Sus scrofa ANXA7 – Annexin

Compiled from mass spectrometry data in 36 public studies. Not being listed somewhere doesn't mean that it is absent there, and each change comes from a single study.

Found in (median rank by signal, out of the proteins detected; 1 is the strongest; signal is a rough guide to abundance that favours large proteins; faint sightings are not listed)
IPEC-J2 cells  no. 170 of 2000 (1 study)
pancreatic ductal organoids  no. 380 of 8300 (1 study)
stomach fundus  no. 240 of 2400 (1 study)
IPEC-J2 cells (Sus scrofa with Salmonella enterica)  no. 230 of 2100 (1 study)
anterior pituitary cells  no. 410 of 6400 (1 study)
endometrium  no. 410 of 5100 (1 study)
lung  no. 490 of 4600 (1 study)
airway leukocytes  no. 360 of 2400 (1 study)
stomach pylorus  no. 410 of 3000 (1 study)
lung  no. 510 of 4200 (2 studies, 430 to 580)
pancreas  no. 740 of 6500 (2 studies, 590 to 880)
pituitary gland  no. 760 of 6400 (1 study)
skeletal muscle  no. 430 of 1900 (2 studies, 290 to 560)
left atrium  no. 720 of 5200 (1 study)
right atrium  no. 730 of 5200 (1 study)
cecum  no. 610 of 3500 (1 study)
kidney  no. 590 of 3300 (1 study)
peripheral blood mononuclear cells  no. 550 of 2800 (1 study)
right ventricle  no. 750 of 5000 (1 study)
fermented sausage (Sus scrofa with Lactococcus lactis)  no. 460 of 1900 (1 study)
proximal colon  no. 660 of 3500 (1 study)
small intestine submucosa  no. 400 of 1300 (1 study)
lung upper lobe  no. 620 of 2900 (1 study)
skeletal muscle  no. 330 of 780 (1 study)
lung lower lobe  no. 660 of 3200 (1 study)
breast  no. 550 of 2200 (1 study)
cerebral cortex  no. 800 of 4600 (1 study)
left ventricle  no. 850 of 5000 (1 study)
heart left ventricle  no. 620 of 2400 (2 studies, 610 to 630)
caudate nucleus  no. 910 of 5100 (1 study)
granulosa cells  no. 770 of 3700 (2 studies, 770 to 780)
vocal fold  no. 520 of 1600 (1 study)
distal colon  no. 740 of 3200 (1 study)
liver  no. 800 of 3700 (2 studies, 790 to 810)
artery  no. 610 of 2100 (1 study)
jejunum (Sus scrofa domesticus with Porcine epidemic diarrhea virus)  no. 480 of 1300 (1 study)
heart  no. 510 of 1400 (1 study)
heart  no. 770 of 2400 (1 study)
jejunum  no. 600 of 1300 (1 study)
longissimus dorsi muscle  no. 1200 of 5100 (1 study)
jejunum  no. 1900 of 3500 (1 study)
ileum  no. 1900 of 3300 (1 study)
duodenum  no. 2400 of 3500 (1 study)

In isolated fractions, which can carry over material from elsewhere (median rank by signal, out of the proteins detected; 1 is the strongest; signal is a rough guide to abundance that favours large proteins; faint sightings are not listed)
gastric parietal cells, tubulovesicles  no. 140 of 2400 (1 study)
gastric parietal cells, stimulation-associated vesicles  no. 150 of 2400 (1 study)
heart, extracellular matrix  no. 140 of 530 (1 study)
breast, decellularized extracellular matrix  no. 260 of 1300 (1 study)
seminal plasma, extracellular vesicles  no. 280 of 1400 (2 studies, 270 to 290)
artery, decellularized extracellular matrix  no. 490 of 2400 (1 study)
liver, cytosol  no. 360 of 1300 (1 study)

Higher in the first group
longissimus dorsi muscle of large-body Lijiang pigs | 6 months vs 0 months old, large-body Lijiang pigs | 3.6x (n=3)
longissimus dorsi muscle of small-body Lijiang pigs | 6 months vs 0 months old, small-body Lijiang pigs | 3.4x (n=3)